# Mus musculus Ppef2 – Serine/threonine-protein phosphatase with EF-hands 2

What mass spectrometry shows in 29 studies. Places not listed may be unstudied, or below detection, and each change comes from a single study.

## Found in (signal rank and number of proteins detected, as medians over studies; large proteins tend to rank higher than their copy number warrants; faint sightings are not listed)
- muscle stem cells — no. 1800 of 6900 (1 study)
- neuroblastoma tumor — no. 2800 of 8200 (2 studies, 2500 to 3000)
- liver — no. 3200 of 7500 (6 studies, 520 to 3700)
- neural retina — no. 3000 of 6200 (2 studies, 2800 to 3200)
- retina — no. 2900 of 5900 (6 studies, 1000 to 3600)
- spleen — no. 4300 of 8600 (3 studies, 4100 to 4400)
- CD8+ T cells — no. 4200 of 7500 (2 studies, 3700 to 4800)
- embryonic stem cells — no. 4700 of 7200 (3 studies, 2300 to 4900)
- skeletal muscle — no. 4900 of 7500 (2 studies, 4500 to 5200)

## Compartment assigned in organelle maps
- cytoplasm — liver

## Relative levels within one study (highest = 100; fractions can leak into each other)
- fractions of neural stem cells: cytosol 100, whole 55, nucleus 25

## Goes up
- B cells purified from lymph nodes of adult C57BL/6 mice | anti-CD40 (40 h) vs naive | quantified only in CD40 (n=3)
- B cells purified from lymph nodes of adult C57BL/6 mice | anti-IgM (40 h) vs naive | quantified only in IgM (n=3)
- B cells purified from lymph nodes of adult C57BL/6 mice | anti-IgM + anti-CD40 (40 h) vs naive | quantified only in IgM + CD40 (n=3)
- B cells purified from lymph nodes of adult C57BL/6 mice | anti-IgM + anti-CD40 + IL-4 (40 h) vs naive | quantified only in IgM + CD40 + IL-4 (n=3)
- back skin of adult mice | imiquimod with vehicle gel vs vehicle gel only | 3.7-fold (n=6)

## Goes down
- splenic follicular B cells from mice, sorted and activated in culture with anti-IgM and IL-4 for 24 h | Myc knockout vs control | quantified only in Control (n=3)
- primary B cells from mouse lymph nodes | MYCi361 vs untreated, both activated | 2.3-fold (n=3)
- liver of mice | liver-specific Lonp1 knockout vs wild type | 1.8-fold (n=3)
- back skin of adult mice | zileuton vs vehicle gel, both with imiquimod | 1.6-fold (n=6)

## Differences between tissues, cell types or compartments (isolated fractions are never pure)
- extracellular vesicles from mouse 4T1 breast cancer cells | MoVes vs large EVs | 7.3-fold lower (n=3)
- mouse neural stem cells | nucleus vs whole cell input | 2.2-fold lower (n=4)
- mouse neural stem cells | nucleus vs cytosol | 4-fold lower (n=4)